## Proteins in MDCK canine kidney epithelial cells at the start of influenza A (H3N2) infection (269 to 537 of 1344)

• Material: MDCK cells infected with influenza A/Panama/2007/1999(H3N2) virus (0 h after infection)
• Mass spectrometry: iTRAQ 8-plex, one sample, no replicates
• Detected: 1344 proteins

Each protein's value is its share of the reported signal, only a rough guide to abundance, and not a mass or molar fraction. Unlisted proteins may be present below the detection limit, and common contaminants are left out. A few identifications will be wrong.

{"Gene": "CAPZB", "Name": "F-actin-capping protein subunit beta", "Amount (%)": 0.084}
{"Gene": "LOC110574054", "Name": "40S ribosomal protein S8", "Amount (%)": 0.084}
{"Gene": "CAT", "Name": "Catalase", "Amount (%)": 0.084}
{"Gene": "ACTC1", "Name": "Actin alpha cardiac muscle 1", "Amount (%)": 0.084}
{"Gene": "SULT1A1", "Name": "Sulfotransferase 1A1", "Amount (%)": 0.083}
{"Gene": "RPL19", "Name": "Large ribosomal subunit protein eL19", "Amount (%)": 0.082}
{"Gene": "RPL12", "Name": "Large ribosomal subunit protein uL11", "Amount (%)": 0.081}
{"Gene": "SUCLG2", "Name": "Succinate--CoA ligase", "Amount (%)": 0.081}
{"Gene": "RPS17", "Name": "40S ribosomal protein S17", "Amount (%)": 0.081}
{"Gene": "LMAN2", "Name": "Vesicular integral-membrane protein VIP36", "Amount (%)": 0.081}
{"Gene": "A0A5F4C4I9", "Name": "Uncharacterized protein", "Amount (%)": 0.081}
{"Gene": "MSN", "Name": "Moesin", "Amount (%)": 0.08}
{"Gene": "ATIC", "Name": "5-aminoimidazole-4-carboxamide ribonucleotide formyltransferase", "Amount (%)": 0.08}
{"Gene": "Elavl1", "Name": "ELAV-like protein", "Amount (%)": 0.08}
{"Gene": "RARS1", "Name": "Arginine--tRNA ligase, cytoplasmic", "Amount (%)": 0.08}
{"Gene": "LOC476006", "Name": "Glutathione transferase", "Amount (%)": 0.08}
{"Gene": "LOC111151426", "Name": "Serine/arginine-rich splicing factor 1", "Amount (%)": 0.079}
{"Gene": "NPEPPS", "Name": "Aminopeptidase", "Amount (%)": 0.079}
{"Gene": "LOC112648089", "Name": "60S ribosomal protein L23", "Amount (%)": 0.079}
{"Gene": "GLOD4", "Name": "Glyoxalase domain-containing protein 4", "Amount (%)": 0.078}
{"Gene": "PLS3", "Name": "Plastin 3", "Amount (%)": 0.078}
{"Gene": "ARHGDIA", "Name": "Rho GDP dissociation inhibitor alpha", "Amount (%)": 0.078}
{"Gene": "LASP1", "Name": "LIM and SH3 domain protein 1", "Amount (%)": 0.078}
{"Gene": "PSMB1", "Name": "Proteasome subunit beta", "Amount (%)": 0.077}
{"Gene": "SLC9A3R1", "Name": "Na(+)/H(+) exchange regulatory cofactor NHE-RF", "Amount (%)": 0.077}
{"Gene": "Hnrnpa1", "Name": "Helix-destabilizing protein", "Amount (%)": 0.077}
{"Gene": "ATP5O", "Name": "ATP synthase peripheral stalk subunit OSCP", "Amount (%)": 0.077}
{"Gene": "Rpl18a", "Name": "60S ribosomal protein L18a", "Amount (%)": 0.077}
{"Gene": "RAD23B", "Name": "UV excision repair protein RAD23", "Amount (%)": 0.077}
{"Gene": "TBCA", "Name": "Tubulin-specific chaperone A", "Amount (%)": 0.077}
{"Gene": "SNX2", "Name": "Sorting nexin-2", "Amount (%)": 0.077}
{"Gene": "LOC111160772", "Name": "Protein phosphatase 2 scaffold subunit Aalpha", "Amount (%)": 0.076}
{"Gene": "ATP5PB", "Name": "ATP synthase subunit b", "Amount (%)": 0.076}
{"Gene": "RAB1A", "Name": "Ras-related protein Rab-1A", "Amount (%)": 0.075}
{"Gene": "COX4I1", "Name": "Cytochrome c oxidase subunit 4", "Amount (%)": 0.075}
{"Gene": "PSMD13", "Name": "26S proteasome non-ATPase regulatory subunit 13", "Amount (%)": 0.075}
{"Gene": "MAP4", "Name": "Microtubule-associated protein", "Amount (%)": 0.075}
{"Gene": "PGM1", "Name": "Phosphoglucomutase 1", "Amount (%)": 0.075}
{"Gene": "G3BP1", "Name": "G3BP stress granule assembly factor 1", "Amount (%)": 0.075}
{"Gene": "RPL29", "Name": "60S ribosomal protein L29", "Amount (%)": 0.075}
{"Gene": "GOT2", "Name": "Aspartate aminotransferase", "Amount (%)": 0.074}
{"Gene": "PSMA3", "Name": "Proteasome subunit alpha type", "Amount (%)": 0.074}
{"Gene": "CLIC1", "Name": "Chloride intracellular channel protein", "Amount (%)": 0.074}
{"Gene": "LAP3", "Name": "Cysteinylglycine-S-conjugate dipeptidase", "Amount (%)": 0.074}
{"Gene": "UQCRC2", "Name": "Ubiquinol-cytochrome c reductase core protein 2", "Amount (%)": 0.074}
{"Gene": "BZW2", "Name": "Basic leucine zipper and W2 domains 2", "Amount (%)": 0.073}
{"Gene": "SERBP1", "Name": "SERPINE1 mRNA binding protein 1", "Amount (%)": 0.073}
{"Gene": "CNDP2", "Name": "Carnosine dipeptidase 2", "Amount (%)": 0.073}
{"Gene": "OLA1", "Name": "Obg-like ATPase 1", "Amount (%)": 0.073}
{"Gene": "MVP", "Name": "Major vault protein", "Amount (%)": 0.073}
{"Gene": "SHMT2", "Name": "Serine hydroxymethyltransferase", "Amount (%)": 0.072}
{"Gene": "A0A5F4CY61", "Name": "2-phospho-D-glycerate hydro-lyase", "Amount (%)": 0.072}
{"Gene": "ARL6IP5", "Name": "PRA1 family protein", "Amount (%)": 0.072}
{"Gene": "FUS", "Name": "FUS RNA binding protein", "Amount (%)": 0.072}
{"Gene": "RPL11", "Name": "60S ribosomal protein L11", "Amount (%)": 0.072}
{"Gene": "TPT1", "Name": "Tumor protein, translationally-controlled 1", "Amount (%)": 0.072}
{"Gene": "DHX9", "Name": "DEAH box protein 9", "Amount (%)": 0.071}
{"Gene": "KRT42", "Name": "IF rod domain-containing protein", "Amount (%)": 0.071}
{"Gene": "DYL2", "Name": "Dynein light chain", "Amount (%)": 0.071}
{"Gene": "HSPH1", "Name": "Heat shock protein family H (Hsp110) member 1", "Amount (%)": 0.071}
{"Gene": "RDX", "Name": "Radixin", "Amount (%)": 0.071}
{"Gene": "Ap2m1", "Name": "AP-2 complex subunit mu", "Amount (%)": 0.071}
{"Gene": "HYOU1", "Name": "Hypoxia up-regulated 1", "Amount (%)": 0.071}
{"Gene": "RTRAF", "Name": "RNA transcription, translation and transport factor protein", "Amount (%)": 0.07}
{"Gene": "FUBP1", "Name": "Uncharacterized protein", "Amount (%)": 0.07}
{"Gene": "GDI2", "Name": "Rab GDP dissociation inhibitor", "Amount (%)": 0.07}
{"Gene": "LOC478701", "Name": "Tubulin beta chain", "Amount (%)": 0.07}
{"Gene": "CPNE3", "Name": "Copine 3", "Amount (%)": 0.07}
{"Gene": "Actr2", "Name": "Actin related protein 2", "Amount (%)": 0.07}
{"Gene": "FKBP9", "Name": "Peptidylprolyl isomerase", "Amount (%)": 0.07}
{"Gene": "PRKCSH", "Name": "Glucosidase 2 subunit beta", "Amount (%)": 0.07}
{"Gene": "EIF3I", "Name": "Eukaryotic translation initiation factor 3 subunit I", "Amount (%)": 0.07}
{"Gene": "SBDS", "Name": "Ribosome maturation protein SBDS", "Amount (%)": 0.069}
{"Gene": "SUCLA2", "Name": "Succinate--CoA ligase", "Amount (%)": 0.069}
{"Gene": "SNRNP200", "Name": "Small nuclear ribonucleoprotein U5 subunit 200", "Amount (%)": 0.069}
{"Gene": "Eif2s1", "Name": "Eukaryotic translation initiation factor 2 subunit 1", "Amount (%)": 0.069}
{"Gene": "PDLIM1", "Name": "PDZ and LIM domain 1", "Amount (%)": 0.069}
{"Gene": "CD44", "Name": "CD44 antigen", "Amount (%)": 0.068}
{"Gene": "LOC111141843", "Name": "Proliferating cell nuclear antigen", "Amount (%)": 0.068}
{"Gene": "DDT", "Name": "Uncharacterized protein", "Amount (%)": 0.068}
{"Gene": "TFPT", "Name": "40S ribosomal protein S9", "Amount (%)": 0.068}
{"Gene": "ACTR3", "Name": "Actin-like protein 3", "Amount (%)": 0.068}
{"Gene": "AK1", "Name": "Adenylate kinase isoenzyme 1", "Amount (%)": 0.068}
{"Gene": "LOC104001113", "Name": "Ribosomal protein S10", "Amount (%)": 0.068}
{"Gene": "ACTN1", "Name": "Actinin alpha 1", "Amount (%)": 0.068}
{"Gene": "RPL24", "Name": "Ribosomal protein L24", "Amount (%)": 0.067}
{"Gene": "COPA", "Name": "Coatomer subunit alpha", "Amount (%)": 0.066}
{"Gene": "COPB2", "Name": "Coatomer subunit beta'", "Amount (%)": 0.066}
{"Gene": "Q6QT48", "Name": "Proteasome alpha subunit type 7", "Amount (%)": 0.066}
{"Gene": "ACO2", "Name": "Aconitate hydratase, mitochondrial", "Amount (%)": 0.066}
{"Gene": "CYB5R3", "Name": "NADH-cytochrome b5 reductase", "Amount (%)": 0.066}
{"Gene": "PA2G4", "Name": "Proliferation-associated 2G4", "Amount (%)": 0.066}
{"Gene": "EIF3F", "Name": "Eukaryotic translation initiation factor 3 subunit F", "Amount (%)": 0.065}
{"Gene": "ETFA", "Name": "Electron transfer flavoprotein subunit alpha", "Amount (%)": 0.065}
{"Gene": "CYP4A37", "Name": "Cytochrome P450 4A37", "Amount (%)": 0.065}
{"Gene": "LOC111148465", "Name": "Proteasome 26S subunit, ATPase 1", "Amount (%)": 0.065}
{"Gene": "ETFDH", "Name": "Electron transfer flavoprotein-ubiquinone oxidoreductase", "Amount (%)": 0.064}
{"Gene": "PTBP1", "Name": "Polypyrimidine tract-binding protein 1", "Amount (%)": 0.064}
{"Gene": "Eif2s3", "Name": "Protein-synthesizing GTPase", "Amount (%)": 0.064}
{"Gene": "A0A5F4D2I9", "Name": "Uncharacterized protein", "Amount (%)": 0.064}
{"Gene": "SARS1", "Name": "Seryl-tRNA synthetase", "Amount (%)": 0.064}
{"Gene": "LOC109571967", "Name": "RuvB-like helicase", "Amount (%)": 0.063}
{"Gene": "PSMD2", "Name": "26S proteasome non-ATPase regulatory subunit 2", "Amount (%)": 0.062}
{"Gene": "TTLL12", "Name": "Tubulin tyrosine ligase like 12", "Amount (%)": 0.062}
{"Gene": "GPI", "Name": "Glucose-6-phosphate isomerase", "Amount (%)": 0.062}
{"Gene": "DCTN2", "Name": "Dynactin subunit 2", "Amount (%)": 0.062}
{"Gene": "RPL17", "Name": "60S ribosomal protein L17", "Amount (%)": 0.062}
{"Gene": "HNRNPUL2", "Name": "Uncharacterized protein", "Amount (%)": 0.062}
{"Gene": "PPID", "Name": "Peptidylprolyl isomerase D", "Amount (%)": 0.062}
{"Gene": "NMRAL1", "Name": "NmrA like redox sensor 1", "Amount (%)": 0.061}
{"Gene": "DCXR", "Name": "Dicarbonyl and L-xylulose reductase", "Amount (%)": 0.061}
{"Gene": "EIF4G2", "Name": "Eukaryotic translation initiation factor 4 gamma 2", "Amount (%)": 0.061}
{"Gene": "LOC111142759", "Name": "Mitogen-activated protein kinase", "Amount (%)": 0.061}
{"Gene": "PSMD1", "Name": "26S proteasome non-ATPase regulatory subunit 1", "Amount (%)": 0.06}
{"Gene": "NOP56", "Name": "NOP56 ribonucleoprotein", "Amount (%)": 0.06}
{"Gene": "FKBP10", "Name": "Peptidylprolyl isomerase", "Amount (%)": 0.06}
{"Gene": "LOC112650076", "Name": "U1 small nuclear ribonucleoprotein A", "Amount (%)": 0.06}
{"Gene": "CSDE1", "Name": "Cold shock domain containing E1", "Amount (%)": 0.06}
{"Gene": "LOC101373045", "Name": "UBC core domain-containing protein", "Amount (%)": 0.06}
{"Gene": "CYCS", "Name": "Cytochrome c", "Amount (%)": 0.06}
{"Gene": "MCM3", "Name": "DNA replication licensing factor MCM3", "Amount (%)": 0.059}
{"Gene": "PAICS", "Name": "AIR carboxylase", "Amount (%)": 0.059}
{"Gene": "LOC101355194", "Name": "RAB5B, member RAS onco family", "Amount (%)": 0.059}
{"Gene": "MAT2A", "Name": "S-adenosylmethionine synthase", "Amount (%)": 0.059}
{"Gene": "LOC100360057", "Name": "Ribosomal protein L22", "Amount (%)": 0.059}
{"Gene": "MYBBP1A", "Name": "MYB binding protein 1a", "Amount (%)": 0.059}
{"Gene": "IDH3A", "Name": "Isocitrate dehydrogenase", "Amount (%)": 0.059}
{"Gene": "LOC101357058", "Name": "Small nuclear ribonucleoprotein Sm D2", "Amount (%)": 0.059}
{"Gene": "S100A11", "Name": "Protein S100", "Amount (%)": 0.058}
{"Gene": "AP1B1", "Name": "AP complex subunit beta", "Amount (%)": 0.058}
{"Gene": "TMPO", "Name": "Thymopoietin", "Amount (%)": 0.058}
{"Gene": "ACADVL", "Name": "Acyl-CoA dehydrogenase very long chain", "Amount (%)": 0.057}
{"Gene": "PFKP", "Name": "ATP-dependent 6-phosphofructokinase", "Amount (%)": 0.057}
{"Gene": "PBDC1", "Name": "Polysacc_synt_4 domain-containing protein", "Amount (%)": 0.057}
{"Gene": "HSPB1", "Name": "Heat shock protein beta-1", "Amount (%)": 0.057}
{"Gene": "PRDX3", "Name": "Peroxiredoxin 3", "Amount (%)": 0.056}
{"Gene": "CAPN2", "Name": "Calcium-activated neutral proteinase 2", "Amount (%)": 0.056}
{"Gene": "ASAH1", "Name": "Ceramidase", "Amount (%)": 0.056}
{"Gene": "EFTUD2", "Name": "116 kDa U5 small nuclear ribonucleoprotein component", "Amount (%)": 0.056}
{"Gene": "CTTN", "Name": "Cortactin", "Amount (%)": 0.056}
{"Gene": "MYO6", "Name": "Unconventional myosin-6", "Amount (%)": 0.056}
{"Gene": "SSR1", "Name": "Signal sequence receptor subunit alpha", "Amount (%)": 0.056}
{"Gene": "FAM71F1", "Name": "Calumenin", "Amount (%)": 0.056}
{"Gene": "ERP44", "Name": "Endoplasmic reticulum protein 44", "Amount (%)": 0.056}
{"Gene": "NAA15", "Name": "N-alpha-acetyltransferase 15, NatA auxiliary subunit", "Amount (%)": 0.056}
{"Gene": "CHCHD3", "Name": "Coiled-coil-helix-coiled-coil-helix domain containing 3", "Amount (%)": 0.055}
{"Gene": "LOC101354396", "Name": "AAA domain-containing protein", "Amount (%)": 0.055}
{"Gene": "TXNDC5", "Name": "Thioredoxin domain containing 5", "Amount (%)": 0.055}
{"Gene": "LOC112661176", "Name": "UBC core domain-containing protein", "Amount (%)": 0.055}
{"Gene": "PRICKLE2", "Name": "26S proteasome non-ATPase regulatory subunit 6", "Amount (%)": 0.055}
{"Gene": "OSBPL3", "Name": "Oxysterol-binding protein", "Amount (%)": 0.055}
{"Gene": "FABP3", "Name": "Fatty acid binding protein 3", "Amount (%)": 0.055}
{"Gene": "GARS1", "Name": "Diadenosine tetraphosphate synthetase", "Amount (%)": 0.055}
{"Gene": "EPPK1", "Name": "Uncharacterized protein", "Amount (%)": 0.055}
{"Gene": "PSMC3", "Name": "AAA domain-containing protein", "Amount (%)": 0.055}
{"Gene": "LOC100395673", "Name": "40S ribosomal protein S6", "Amount (%)": 0.055}
{"Gene": "ITGA2", "Name": "Integrin subunit alpha 2", "Amount (%)": 0.055}
{"Gene": "USP11", "Name": "Ubiquitinyl hydrolase 1", "Amount (%)": 0.054}
{"Gene": "LOC612266", "Name": "F-actin-capping protein subunit alpha", "Amount (%)": 0.054}
{"Gene": "RNPEP", "Name": "Arginyl aminopeptidase", "Amount (%)": 0.054}
{"Gene": "GLRX3", "Name": "Glutaredoxin 3", "Amount (%)": 0.054}
{"Gene": "RHOA", "Name": "Transforming protein RhoA", "Amount (%)": 0.054}
{"Gene": "TWF1", "Name": "Twinfilin actin binding protein 1", "Amount (%)": 0.054}
{"Gene": "VAPA", "Name": "VAMP associated protein A", "Amount (%)": 0.054}
{"Gene": "FMC1-LUC7L2", "Name": "LUC7-like 2 (S. cerevisiae)", "Amount (%)": 0.054}
{"Gene": "SCPEP1", "Name": "Carboxypeptidase", "Amount (%)": 0.054}
{"Gene": "DCTN1", "Name": "Dynactin subunit 1", "Amount (%)": 0.054}
{"Gene": "LOC101341155", "Name": "Pre-mRNA processing factor 8", "Amount (%)": 0.053}
{"Gene": "MCM5", "Name": "DNA replication licensing factor MCM5", "Amount (%)": 0.053}
{"Gene": "VAMP8", "Name": "Vesicle associated membrane protein 8", "Amount (%)": 0.053}
{"Gene": "UBA2", "Name": "SUMO-activating enzyme subunit 2", "Amount (%)": 0.053}
{"Gene": "PGLS", "Name": "6-phosphogluconolactonase", "Amount (%)": 0.053}
{"Gene": "LOC106558923", "Name": "60S ribosomal protein L21", "Amount (%)": 0.053}
{"Gene": "CTSZ", "Name": "Cathepsin X", "Amount (%)": 0.053}
{"Gene": "GLS", "Name": "Glutaminase", "Amount (%)": 0.053}
{"Gene": "LOC102152612", "Name": "Prefoldin subunit 1", "Amount (%)": 0.053}
{"Gene": "DGKA", "Name": "Diacylglycerol kinase", "Amount (%)": 0.053}
{"Gene": "A0A5F4DBM4", "Name": "NTF2 domain-containing protein", "Amount (%)": 0.053}
{"Gene": "BLVRB", "Name": "Biliverdin reductase B", "Amount (%)": 0.052}
{"Gene": "NIBAN2", "Name": "Niban apoptosis regulator 2", "Amount (%)": 0.052}
{"Gene": "ABCE1", "Name": "ATP binding cassette subfamily E member 1", "Amount (%)": 0.052}
{"Gene": "UBR4", "Name": "Multifunctional fusion protein", "Amount (%)": 0.052}
{"Gene": "LOC111149674", "Name": "Serine/threonine-protein phosphatase", "Amount (%)": 0.052}
{"Gene": "SF3B2", "Name": "Splicing factor 3b subunit 2", "Amount (%)": 0.052}
{"Gene": "Hnrnpr", "Name": "Heteroous nuclear ribonucleoprotein R", "Amount (%)": 0.052}
{"Gene": "DBNL", "Name": "Drebrin like", "Amount (%)": 0.052}
{"Gene": "LAD1", "Name": "Ladinin 1", "Amount (%)": 0.051}
{"Gene": "OXCT1", "Name": "Succinyl-CoA:3-ketoacid-coenzyme A transferase", "Amount (%)": 0.051}
{"Gene": "eloc", "Name": "Elongin-C", "Amount (%)": 0.051}
{"Gene": "Hnrnph3", "Name": "Heteroous nuclear ribonucleoprotein H3", "Amount (%)": 0.051}
{"Gene": "TRIM54", "Name": "Aspartate carbamoyltransferase", "Amount (%)": 0.051}
{"Gene": "CANT1", "Name": "Galectin-3-binding protein", "Amount (%)": 0.051}
{"Gene": "EIF5", "Name": "Eukaryotic translation initiation factor 5", "Amount (%)": 0.051}
{"Gene": "ACAT1", "Name": "Acetyl-CoA acetyltransferase 1", "Amount (%)": 0.05}
{"Gene": "PDHA1", "Name": "Pyruvate dehydrogenase E1 component subunit alpha", "Amount (%)": 0.05}
{"Gene": "CSE1L", "Name": "Chromosome segregation 1-like protein", "Amount (%)": 0.05}
{"Gene": "ZYX", "Name": "Zyxin", "Amount (%)": 0.05}
{"Gene": "ITPR3", "Name": "Inositol 1,4,5-trisphosphate receptor", "Amount (%)": 0.05}
{"Gene": "E2RHH8", "Name": "ATP synthase subunit d, mitochondrial", "Amount (%)": 0.05}
{"Gene": "FKBP4", "Name": "Peptidylprolyl isomerase", "Amount (%)": 0.05}
{"Gene": "PCK2", "Name": "Phosphoenolpyruvate carboxykinase (GTP)", "Amount (%)": 0.05}
{"Gene": "SDHA", "Name": "Succinate dehydrogenase [ubiquinone] flavoprotein subunit, mitochondrial", "Amount (%)": 0.049}
{"Gene": "LOC105308400", "Name": "Exportin 1", "Amount (%)": 0.049}
{"Gene": "LOC111158258", "Name": "Sorting nexin 3", "Amount (%)": 0.049}
{"Gene": "ANP32A", "Name": "Acidic leucine-rich nuclear phosphoprotein 32 family member A", "Amount (%)": 0.049}
{"Gene": "EEF1D", "Name": "Eukaryotic translation elongation factor 1 delta", "Amount (%)": 0.049}
{"Gene": "PYGB", "Name": "Alpha-1,4 glucan phosphorylase", "Amount (%)": 0.049}
{"Gene": "LOC112641749", "Name": "Glutathione transferase", "Amount (%)": 0.049}
{"Gene": "CCAR2", "Name": "Cell cycle and apoptosis regulator 2", "Amount (%)": 0.048}
{"Gene": "MARS1", "Name": "Methionine--tRNA ligase", "Amount (%)": 0.048}
{"Gene": "ELOB", "Name": "Elongin B", "Amount (%)": 0.048}
{"Gene": "HNRNPDL", "Name": "Heteroous nuclear ribonucleoprotein D like", "Amount (%)": 0.048}
{"Gene": "SRRT", "Name": "Arsenite-resistance protein 2", "Amount (%)": 0.048}
{"Gene": "EIF3B", "Name": "Eukaryotic translation initiation factor 3 subunit B", "Amount (%)": 0.048}
{"Gene": "HARS1", "Name": "Histidine--tRNA ligase, cytoplasmic", "Amount (%)": 0.048}
{"Gene": "NUMA1", "Name": "Nuclear mitotic apparatus protein 1", "Amount (%)": 0.048}
{"Gene": "NAP1L4", "Name": "Nucleosome assembly protein 1 like 4", "Amount (%)": 0.048}
{"Gene": "TMX1", "Name": "Thioredoxin related transmembrane protein 1", "Amount (%)": 0.048}
{"Gene": "DYNC1LI1", "Name": "Dynein cytoplasmic 1 light intermediate chain 1", "Amount (%)": 0.048}
{"Gene": "GART", "Name": "Trifunctional purine biosynthetic protein adenosine-3", "Amount (%)": 0.047}
{"Gene": "DDB1", "Name": "DNA damage-binding protein 1", "Amount (%)": 0.047}
{"Gene": "UGDH", "Name": "UDP-glucose 6-dehydrogenase", "Amount (%)": 0.047}
{"Gene": "CORO1B", "Name": "Coronin", "Amount (%)": 0.047}
{"Gene": "S100P", "Name": "S100 calcium binding protein P", "Amount (%)": 0.047}
{"Gene": "LOC101352710", "Name": "Ras-related protein Rab-10", "Amount (%)": 0.047}
{"Gene": "KPNA2", "Name": "Importin subunit alpha", "Amount (%)": 0.047}
{"Gene": "CTNNA1", "Name": "Catenin alpha 1", "Amount (%)": 0.047}
{"Gene": "MCM2", "Name": "DNA replication licensing factor MCM2", "Amount (%)": 0.047}
{"Gene": "CYP51A1", "Name": "Cytochrome P450 family 51 subfamily A member 1", "Amount (%)": 0.047}
{"Gene": "API5", "Name": "Apoptosis inhibitor 5", "Amount (%)": 0.047}
{"Gene": "DDX23", "Name": "RNA helicase", "Amount (%)": 0.047}
{"Gene": "FDPS", "Name": "Farnesyl diphosphate synthase", "Amount (%)": 0.046}
{"Gene": "SUCLG1", "Name": "Succinate--CoA ligase", "Amount (%)": 0.046}
{"Gene": "HSPG2", "Name": "Heparan sulfate proteoglycan 2", "Amount (%)": 0.046}
{"Gene": "CAMK2D", "Name": "Calcium/calmodulin dependent protein kinase II delta", "Amount (%)": 0.046}
{"Gene": "RPS14", "Name": "Ribosomal protein S14", "Amount (%)": 0.046}
{"Gene": "SQOR", "Name": "Sulfide quinone oxidoreductase", "Amount (%)": 0.046}
{"Gene": "A0A5F4CZK2", "Name": "Rad60-SLD domain-containing protein", "Amount (%)": 0.046}
{"Gene": "VAPB", "Name": "VAMP associated protein B and C", "Amount (%)": 0.046}
{"Gene": "A0A5F4DA72", "Name": "Uncharacterized protein", "Amount (%)": 0.046}
{"Gene": "CTH", "Name": "Cystathionine gamma-lyase", "Amount (%)": 0.046}
{"Gene": "STRAP", "Name": "Serine/threonine kinase receptor associated protein", "Amount (%)": 0.046}
{"Gene": "ACTR1A", "Name": "Alpha-centractin", "Amount (%)": 0.045}
{"Gene": "ANXA7", "Name": "Annexin", "Amount (%)": 0.045}
{"Gene": "QTRT1", "Name": "Dynamin GTPase", "Amount (%)": 0.045}
{"Gene": "CMPK1", "Name": "UMP-CMP kinase", "Amount (%)": 0.045}
{"Gene": "SF3B1", "Name": "Splicing factor 3b subunit 1", "Amount (%)": 0.045}
{"Gene": "DLAT", "Name": "Acetyltransferase component of pyruvate dehydrogenase complex", "Amount (%)": 0.045}
{"Gene": "COX5B", "Name": "Cytochrome c oxidase polypeptide Vb", "Amount (%)": 0.044}
{"Gene": "Q1HG71", "Name": "Dual specificity mitogen activated protein kinase kinase 1", "Amount (%)": 0.044}
{"Gene": "AK4", "Name": "Adenylate kinase 4, mitochondrial", "Amount (%)": 0.044}
{"Gene": "MCM4", "Name": "DNA replication licensing factor MCM4", "Amount (%)": 0.044}
{"Gene": "PABPC1L", "Name": "Tyrosine 3-monooxygenase/tryptophan 5-monooxygenase activation protein beta", "Amount (%)": 0.044}
{"Gene": "PFKL", "Name": "ATP-dependent 6-phosphofructokinase", "Amount (%)": 0.044}
{"Gene": "LOC101348436", "Name": "40S ribosomal protein S28", "Amount (%)": 0.044}
{"Gene": "TXNDC12", "Name": "Thioredoxin domain-containing protein 12", "Amount (%)": 0.043}
{"Gene": "PPM1G", "Name": "Protein phosphatase, Mg2+/Mn2+ dependent 1G", "Amount (%)": 0.043}
{"Gene": "LOC101348598", "Name": "Stathmin", "Amount (%)": 0.043}
{"Gene": "RPL13A", "Name": "Large ribosomal subunit protein uL13", "Amount (%)": 0.043}
{"Gene": "PCMT1", "Name": "Protein-L-isoaspartate O-methyltransferase", "Amount (%)": 0.043}
{"Gene": "SFXN1", "Name": "Sidoreflexin", "Amount (%)": 0.043}
{"Gene": "AIMP2", "Name": "Aminoacyl tRNA synthase complex-interacting multifunctional protein 2", "Amount (%)": 0.043}
{"Gene": "ATP2A2", "Name": "Sarcoplasmic/endoplasmic reticulum calcium ATPase 2", "Amount (%)": 0.043}
{"Gene": "FARSB", "Name": "Phenylalanyl-tRNA synthetase beta subunit", "Amount (%)": 0.043}
{"Gene": "RPL36AL", "Name": "Ribosomal protein L36a like", "Amount (%)": 0.043}
{"Gene": "PACSIN2", "Name": "Protein kinase C and casein kinase substrate in neurons 2", "Amount (%)": 0.043}
{"Gene": "IVD", "Name": "Butyryl-CoA dehydrogenase", "Amount (%)": 0.043}
{"Gene": "SNCG", "Name": "Gamma-synuclein", "Amount (%)": 0.043}
{"Gene": "SEPTIN9", "Name": "Septin 9", "Amount (%)": 0.043}